**Caenorhabditis elegans Y51H4A.7 – Probable urocanate hydratase [Q9NAE2]**

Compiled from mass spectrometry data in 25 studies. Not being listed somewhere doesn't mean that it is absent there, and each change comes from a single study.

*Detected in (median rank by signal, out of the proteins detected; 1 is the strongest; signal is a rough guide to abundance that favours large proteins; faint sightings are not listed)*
• young adult — #1400 of 5200 (2 studies, 1200 to 1600)
• whole animal — #1500 of 4700 (4 studies, 820 to 1800)
• whole body — #1500 of 5100 (9 studies, middle half 830 to 2400)
• whole organism — #1600 of 4100 (6 studies, 340 to 1800)
• dauer larva — #1700 of 3100 (1 study)
• larva — #1800 of 3300 (1 study)
• gravid adult — #1900 of 3400 (1 study)
• L4 larva — #3300 of 6000 (1 study)

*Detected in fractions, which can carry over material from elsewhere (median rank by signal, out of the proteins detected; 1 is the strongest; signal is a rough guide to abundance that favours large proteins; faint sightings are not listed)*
• whole-animal lysate, soluble fraction — #790 of 4000 (1 study)

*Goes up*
• single whole adult Caenorhabditis elegans worms; adult day 5 vs adult day 1: 1.9x (n=11)
• whole adult C. elegans worms; day 5 vs day 1 of adulthood, wild type: 1.9x (n=4)
• whole adult C. elegans worms; daf-2(e1370) vs wild type, both at day 15 of adulthood: 1.6x (n=4)

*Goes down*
• single whole adult Caenorhabditis elegans worms; adult day 10 vs adult day 5: 2x (n=10)
• whole 4-day-old adult Caenorhabditis elegans EG1285 unc-47p::GFP GABAergic reporter worms; 200 µg/mL silica nanoparticles vs water mock control: 1.7x (n=6)